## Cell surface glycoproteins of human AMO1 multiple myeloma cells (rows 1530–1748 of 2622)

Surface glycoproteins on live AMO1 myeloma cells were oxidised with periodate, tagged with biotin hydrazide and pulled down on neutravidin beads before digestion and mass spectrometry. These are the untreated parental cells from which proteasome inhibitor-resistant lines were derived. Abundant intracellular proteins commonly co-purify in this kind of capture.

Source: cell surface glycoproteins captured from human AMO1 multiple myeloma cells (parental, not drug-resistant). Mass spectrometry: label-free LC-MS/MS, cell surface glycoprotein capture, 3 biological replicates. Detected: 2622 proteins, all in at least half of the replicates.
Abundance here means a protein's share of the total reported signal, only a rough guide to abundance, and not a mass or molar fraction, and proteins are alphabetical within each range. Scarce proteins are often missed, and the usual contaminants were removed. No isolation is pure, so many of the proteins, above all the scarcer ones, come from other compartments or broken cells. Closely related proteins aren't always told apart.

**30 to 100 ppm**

| symbol | protein name | known location |
| --- | --- | --- |
| AARS2 | Alanine--tRNA ligase, mitochondrial | mitochondrion |
| AATF | Protein AATF | nucleus and nucleolus |
| ACADM | Medium-chain specific acyl-CoA dehydrogenase, mitochondrial | mitochondrion |
| ACP2 | Lysosomal acid phosphatase | lysosome |
| ACSS1 | Acetyl-coenzyme A synthetase 2-like, mitochondrial | mitochondrion |
| ANKRD44 | Serine/threonine-protein phosphatase 6 regulatory ankyrin repeat subunit B |  |
| ANXA7 | Annexin A7 |  |
| APOOL | MICOS complex subunit MIC27 | mitochondrion |
| APRT | Adenine phosphoribosyltransferase | cytoplasm |
| ARPC4 | Actin-related protein 2/3 complex subunit 4 | cytoplasm and cytoskeleton |
| ATP6AP1 | V-type proton ATPase subunit S1 | endoplasmic reticulum and cytoplasmic vesicle |
| BCAP31 | B-cell receptor-associated protein 31 | endoplasmic reticulum |
| BCLAF1 | Bcl-2-associated transcription factor 1 | cytoplasm and nucleus |
| BMS1 | Ribosome biogenesis protein BMS1 homolog | nucleus and nucleolus |
| BTAF1 | TATA-binding protein-associated factor 172 | nucleus |
| BTN3A2 | Butyrophilin subfamily 3 member A2 | cell membrane |
| BZW2 | eIF5-mimic protein 1 | cytoplasm |
| CAPZA1 | F-actin-capping protein subunit alpha-1 | cytoplasm and cytoskeleton |
| CD59 | CD59 glycoprotein | cell membrane and secreted |
| CDC73 | Parafibromin | nucleus |
| CDIPT | CDP-diacylglycerol--inositol 3-phosphatidyltransferase | endoplasmic reticulum and cell membrane |
| CDK12 | Cyclin-dependent kinase 12 | nucleus |
| CDK5 | Cyclin-dependent kinase 5 | cytoplasm and nucleus |
| CDS2 | Phosphatidate cytidylyltransferase 2 | endoplasmic reticulum |
| CHD1 | Chromodomain-helicase-DNA-binding protein 1 | nucleus and cytoplasm |
| CLCC1 | Chloride channel CLIC-like protein 1 | endoplasmic reticulum |
| CLYBL | Citramalyl-CoA lyase, mitochondrial | mitochondrion |
| COG3 | Conserved oligomeric Golgi complex subunit 3 | Golgi |
| COG4 | Conserved oligomeric Golgi complex subunit 4 | cytoplasm and cytosol |
| CSNK2B | Casein kinase II subunit beta | nucleus |
| DARS2 | Aspartate--tRNA ligase, mitochondrial | mitochondrion |
| DCBLD1 | Discoidin, CUB and LCCL domain-containing protein 1 | membrane |
| DDR2 | Discoidin domain-containing receptor 2 | cell membrane |
| DDX28 | Probable ATP-dependent RNA helicase DDX28 | nucleus and mitochondrion |
| DHX33 | ATP-dependent RNA helicase DHX33 | nucleus and nucleolus |
| DNAJB6 | DnaJ homolog subfamily B member 6 | cytoplasm and perinuclear region |
| DNM1L | Dynamin-1-like protein | cytoplasm and cytosol |
| DPYSL2 | Dihydropyrimidinase-related protein 2 | cytoplasm and cytosol |
| EEFSEC | Selenocysteine-specific elongation factor | cytoplasm and nucleus |
| EIF2A | Eukaryotic translation initiation factor 2A |  |
| EVI2A | Protein EVI2A | membrane |
| EXOC3 | Exocyst complex component 3 | cytoplasm and perinuclear region |
| FADS1 | Acyl-CoA (8-3)-desaturase | endoplasmic reticulum and mitochondrion |
| FYTTD1 | UAP56-interacting factor | nucleus and nucleoplasm |
| GALNT1 | Polypeptide N-acetylgalactosaminyltransferase 1 | Golgi and secreted |
| GAPVD1 | GTPase-activating protein and VPS9 domain-containing protein 1 | membrane and endosome |
| GATAD2A | Transcriptional repressor p66-alpha | nucleus and chromosome |
| GLT8D1 | Glycosyltransferase 8 domain-containing protein 1 | membrane |
| GMDS | GDP-mannose 4,6 dehydratase |  |
| GMPPB | Mannose-1-phosphate guanylyltransferase catalytic subunit beta | cytoplasm |
| GNE | Bifunctional UDP-N-acetylglucosamine 2-epimerase/N-acetylmannosamine kinase | cytoplasm and cytosol |
| HARS2 | Histidine--tRNA ligase, mitochondrial | mitochondrion |
| HNRNPH2 | Heterogeneous nuclear ribonucleoprotein H2 | nucleus and nucleoplasm |
| HNRNPLL | Heterogeneous nuclear ribonucleoprotein L-like |  |
| IL2RG | Cytokine receptor common subunit gamma | cell membrane and cell surface |
| IL6ST | Interleukin-6 receptor subunit beta | cell membrane and secreted |
| ILVBL | 2-hydroxyacyl-CoA lyase 2 | endoplasmic reticulum |
| ITCH | E3 ubiquitin-protein ligase Itchy homolog | cell membrane and cytoplasm |
| KDM3B | Lysine-specific demethylase 3B | nucleus |
| KIF22 | Kinesin-like protein KIF22 | nucleus and cytoplasm |
| LAMP2 | Lysosome-associated membrane glycoprotein 2 | lysosome and endosome membrane |
| LARP4 | La-related protein 4 | cytoplasm and stress granule |
| LEMD3 | Inner nuclear membrane protein Man1 | nucleus |
| LMBRD2 | G-protein coupled receptor-associated protein LMBRD2 | cell membrane |
| LMF2 | Lipase maturation factor 2 | endoplasmic reticulum |
| LRRC47 | Leucine-rich repeat-containing protein 47 |  |
| MAP4 | Microtubule-associated protein 4 | cytoplasm and cytoskeleton |
| METTL15 | 12S rRNA N(4)-cytidine methyltransferase METTL15 | mitochondrion |
| MFAP3 | Microfibril-associated glycoprotein 3 | cell membrane |
| MOB1A/MOB1B | MOB kinase activator 1A |  |
| MRPL10 | Large ribosomal subunit protein uL10m | mitochondrion |
| MRPL23 | Large ribosomal subunit protein uL23m | mitochondrion |
| MRPL39 | Large ribosomal subunit protein mL39 | mitochondrion |
| MRPL47 | Large ribosomal subunit protein uL29m | mitochondrion |
| MRPS10 | Small ribosomal subunit protein uS10m | mitochondrion |
| MRPS25 | Small ribosomal subunit protein mS25 | mitochondrion |
| MRPS26 | Small ribosomal subunit protein mS26 | mitochondrion |
| MT-ND4 | NADH-ubiquinone oxidoreductase chain 4 | mitochondrion |
| MT-ND5 | NADH-ubiquinone oxidoreductase chain 5 | mitochondrion |
| MTX2 | Metaxin-2 | mitochondrion |
| MYO6 | Unconventional myosin-VI | Golgi and nucleus |
| MYO9B | Unconventional myosin-IXb | cytoplasm and cell cortex |
| NCAPG2 | Condensin-2 complex subunit G2 | nucleus |
| NCBP1 | Nuclear cap-binding protein subunit 1 | nucleus and cytoplasm |
| NDRG3 | Protein NDRG3 |  |
| NDUFB11 | NADH dehydrogenase [ubiquinone] 1 beta subcomplex subunit 11, mitochondrial | mitochondrion |
| NHERF1 | Na(+)/H(+) exchange regulatory cofactor NHE-RF1 | cytoplasm and apical cell membrane |
| NOL6 | Nucleolar protein 6 | nucleus and nucleolus |
| NOP53 | Ribosome biogenesis protein NOP53 | nucleus and nucleolus |
| NUP155 | Nuclear pore complex protein Nup155 | nucleus and nuclear pore complex |
| P2RY8 | S-geranylgeranyl-glutathione receptor P2RY8 | cell membrane |
| PACS1 | Phosphofurin acidic cluster sorting protein 1 | Golgi |
| PDXDC1 | Pyridoxal-dependent decarboxylase domain-containing protein 1 |  |
| PGM3 | Phosphoacetylglucosamine mutase |  |
| PHF6 | PHD finger protein 6 | nucleus and nucleolus |
| PIGU | GPI-anchor transamidase component PIGU | endoplasmic reticulum |
| PITRM1 | Presequence protease, mitochondrial | mitochondrion |
| PLOD1 | Procollagen-lysine,2-oxoglutarate 5-dioxygenase 1 | rough endoplasmic reticulum membrane |
| PM20D2 | Xaa-Arg dipeptidase |  |
| PMM2 | Phosphomannomutase 2 | cytoplasm |
| PMPCA | Mitochondrial-processing peptidase subunit alpha | mitochondrion |
| PNPT1 | Polyribonucleotide nucleotidyltransferase 1, mitochondrial | cytoplasm and mitochondrion |
| POLR1C | DNA-directed RNA polymerases I and III subunit RPAC1 | nucleus and nucleolus |
| POLR2C | DNA-directed RNA polymerase II subunit RPB3 | nucleus |
| POM121C | Nuclear envelope pore membrane protein POM 121C | nucleus and nuclear pore complex |
| PPIG | Peptidyl-prolyl cis-trans isomerase G | nucleus |
| PPP2CA/PPP2CB | Serine/threonine-protein phosphatase 2A catalytic subunit alpha isoform | cytoplasm and nucleus |
| PPP4R3B | Serine/threonine-protein phosphatase 4 regulatory subunit 3B | cytoplasm and cytoskeleton |
| PPP6R3 | Serine/threonine-protein phosphatase 6 regulatory subunit 3 | cytoplasm and nucleus |
| PRNP | Major prion protein | cell membrane and Golgi |
| PRPF4 | U4/U6 small nuclear ribonucleoprotein Prp4 | nucleus |
| PSME2 | Proteasome activator complex subunit 2 |  |
| PTK2B | Protein-tyrosine kinase 2-beta | cytoplasm and perinuclear region |
| PUM1 | Pumilio homolog 1 | cytoplasm and p-body |
| RAB1A | Ras-related protein Rab-1A | Golgi and endoplasmic reticulum |
| RAB29 | Ras-related protein Rab-7L1 | cell membrane and cytoplasm |
| RAB2A | Ras-related protein Rab-2A | endoplasmic reticulum and melanosome |
| RANGAP1 | Ran GTPase-activating protein 1 | cytoplasm and nucleus |
| RBBP7 | Histone-binding protein RBBP7 | nucleus |
| RHOT2 | Mitochondrial Rho GTPase 2 | mitochondrion |
| RPP38 | Ribonuclease P protein subunit p38 | nucleus and nucleolus |
| RPTOR | Regulatory-associated protein of mTOR | lysosome and cytoplasm |
| S1PR2 | Sphingosine 1-phosphate receptor 2 | cell membrane |
| SCFD2 | Sec1 family domain-containing protein 2 |  |
| SDF2L1 | Stromal cell-derived factor 2-like protein 1 | endoplasmic reticulum |
| SEC61B | Protein transport protein Sec61 subunit beta | endoplasmic reticulum |
| SELENOI | Ethanolaminephosphotransferase 1 | endoplasmic reticulum |
| SKIC8 | Superkiller complex protein 8 | nucleus and cytoplasm |
| SLC12A4 | Solute carrier family 12 member 4 | cell membrane |
| SLC25A40 | Mitochondrial glutathione transporter SLC25A40 | mitochondrion |
| SLC29A2 | Equilibrative nucleoside transporter 2 | apical cell membrane and basolateral cell membrane |
| SLC52A2 | Solute carrier family 52, riboflavin transporter, member 2 | cell membrane |
| SNX18 | Sorting nexin-18 | endomembrane system and endosome membrane |
| SSBP1 | Single-stranded DNA-binding protein, mitochondrial | mitochondrion |
| STING1 | Stimulator of interferon genes protein | endoplasmic reticulum and cytoplasm |
| STK4 | Serine/threonine-protein kinase 4 | cytoplasm and nucleus |
| SYNCRIP | Heterogeneous nuclear ribonucleoprotein Q | cytoplasm and microsome |
| TBC1D5 | TBC1 domain family member 5 | endosome membrane and cytoplasmic vesicle |
| TBL1XR1 | F-box-like/WD repeat-containing protein TBL1XR1 | nucleus |
| TLN1 | Talin-1 | cell projection and ruffle membrane |
| TMEM209 | Transmembrane protein 209 | membrane and nucleus |
| TMEM43 | Transmembrane protein 43 | endoplasmic reticulum and nucleus |
| TMX3 | Protein disulfide-isomerase TMX3 | endoplasmic reticulum |
| TOR1A | Torsin-1A | endoplasmic reticulum and nucleus |
| TPI1 | Triosephosphate isomerase | cytoplasm |
| TUBB3 | Tubulin beta-3 chain | cytoplasm and cytoskeleton |
| TUBB6 | Tubulin beta-6 chain | cytoplasm and cytoskeleton |
| TXN | Thioredoxin | nucleus and cytoplasm |
| UBE3A | Ubiquitin-protein ligase E3A | cytoplasm and nucleus |
| UBE3C | Ubiquitin-protein ligase E3C |  |
| UBIAD1 | UbiA prenyltransferase domain-containing protein 1 | endoplasmic reticulum and Golgi |
| UQCC1 | Ubiquinol-cytochrome c reductase complex assembly factor 1 | mitochondrion and cytoplasmic vesicle |
| USP10 | Ubiquitin carboxyl-terminal hydrolase 10 | cytoplasm and nucleus |
| USP14 | Ubiquitin carboxyl-terminal hydrolase 14 | cytoplasm and cell membrane |
| USP5 | Ubiquitin carboxyl-terminal hydrolase 5 | cytoplasm and stress granule |
| VIRMA | Protein virilizer homolog | nucleus and nucleoplasm |
| VPS51 | Vacuolar protein sorting-associated protein 51 homolog | Golgi and recycling endosome |
| WAPL | Wings apart-like protein homolog | nucleus and chromosome |
| WNK1 | Serine/threonine-protein kinase WNK1 | cytoplasm and nucleus |
| XPO4 | Exportin-4 | cytoplasm and nucleus |
| YBEY | Endoribonuclease YbeY | nucleus |
| YTHDC1 | YTH domain-containing protein 1 | nucleus |
| YWHAB | 14-3-3 protein beta/alpha | cytoplasm and melanosome |
| ZNF207 | BUB3-interacting and GLEBS motif-containing protein ZNF207 | nucleus and chromosome |
| ZNF24 | Zinc finger protein 24 | nucleus |
| ZNF281 | Zinc finger protein 281 | nucleus |
| ZNF638 | Zinc finger protein 638 | nucleus |
| ZNF687 | Zinc finger protein 687 | cytoplasm and nucleus |
| ZNG1B/ZNG1A/ZNG1E/… | Zinc-regulated GTPase metalloprotein activator 1B | nucleus |

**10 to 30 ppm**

| gene | name | known location |
| --- | --- | --- |
| ABCD1 | ATP-binding cassette sub-family D member 1 | peroxisome and mitochondrion |
| ABT1 | Activator of basal transcription 1 | nucleus and nucleolus |
| ACAD10 | Acyl-CoA dehydrogenase family member 10 |  |
| ADSL | Adenylosuccinate lyase |  |
| ALG9 | Alpha-1,2-mannosyltransferase ALG9 | endoplasmic reticulum |
| AP3S1 | AP-3 complex subunit sigma-1 | Golgi and cytoplasmic vesicle membrane |
| ARFGEF1 | Brefeldin A-inhibited guanine nucleotide-exchange protein 1 | cytoplasm and perinuclear region |
| ATP11A | Phospholipid-transporting ATPase IH | cell membrane and early endosome |
| CBX5 | Chromobox protein homolog 5 | nucleus and chromosome |
| CDK2 | Cyclin-dependent kinase 2 | cytoplasm and cytoskeleton |
| CDK6 | Cyclin-dependent kinase 6 | cytoplasm and nucleus |
| CHTOP | Chromatin target of PRMT1 protein | nucleus and nucleolus |
| CMSS1 | Protein CMSS1 |  |
| COG7 | Conserved oligomeric Golgi complex subunit 7 | Golgi |
| CUL2 | Cullin-2 | nucleus |
| DIP2B | Disco-interacting protein 2 homolog B | cell projection and dendrite |
| ENPP1 | Ectonucleotide pyrophosphatase/phosphodiesterase family member 1 | cell membrane and basolateral cell membrane |
| EWSR1 | RNA-binding protein EWS | nucleus and cytoplasm |
| FIP1L1 | Pre-mRNA 3'-end-processing factor FIP1 | nucleus |
| FNDC3A | Fibronectin type-III domain-containing protein 3A | Golgi |
| GK/GK3 | Glycerol kinase | mitochondrion and nucleus |
| GTF3C2 | General transcription factor 3C polypeptide 2 | nucleus |
| GTF3C4 | General transcription factor 3C polypeptide 4 | nucleus |
| HNRNPAB | Heterogeneous nuclear ribonucleoprotein A/B | nucleus and cytoplasm |
| INTS11 | Integrator complex subunit 11 | nucleus and cytoplasm |
| INTS12 | Integrator complex subunit 12 | nucleus |
| JAK3 | Tyrosine-protein kinase JAK3 | endomembrane system and cytoplasm |
| KIF13B | Kinesin-like protein KIF13B | cytoplasm and cytoskeleton |
| KIF5B | Kinesin-1 heavy chain | cytoplasm and cytoskeleton |
| KNTC1 | Kinetochore-associated protein 1 | cytoplasm and nucleus |
| MED16 | Mediator of RNA polymerase II transcription subunit 16 | nucleus |
| MRPL44 | Large ribosomal subunit protein mL44 | mitochondrion |
| MRPL58 | Large ribosomal subunit protein mL62 | mitochondrion |
| MYH10 | Myosin-10 | cell projection and lamellipodium |
| POLR2E | DNA-directed RNA polymerases I, II, and III subunit RPABC1 | nucleus and nucleolus |
| PPP2R2A | Serine/threonine-protein phosphatase 2A 55 kDa regulatory subunit B alpha isoform |  |
| PTRH2 | Peptidyl-tRNA hydrolase 2, mitochondrial | mitochondrion |
| PUM3 | Pumilio homolog 3 | nucleus and nucleolus |
| SCRIB | Protein scribble homolog | cell membrane and cell junction |
| SEC13 | Protein SEC13 homolog | cytoplasmic vesicle and copii-coated vesicle membrane |
| SLC26A2 | Sulfate transporter | cell membrane and apical cell membrane |
| SMARCE1 | SWI/SNF-related matrix-associated actin-dependent regulator of chromatin subfamily E member 1 | nucleus |
| SMC5 | Structural maintenance of chromosomes protein 5 | nucleus and chromosome |
| SUZ12 | Polycomb protein SUZ12 | nucleus |
| TENM3 | Teneurin-3 | cell membrane and cell projection |
| TMEM70 | Transmembrane protein 70, mitochondrial | mitochondrion |
| TP53BP1 | TP53-binding protein 1 | nucleus and chromosome |
| UBLCP1 | Ubiquitin-like domain-containing CTD phosphatase 1 | nucleus |
| WDR82 | WD repeat-containing protein 82 | nucleus and chromosome |
| YIF1A | Protein YIF1A | endoplasmic reticulum and Golgi |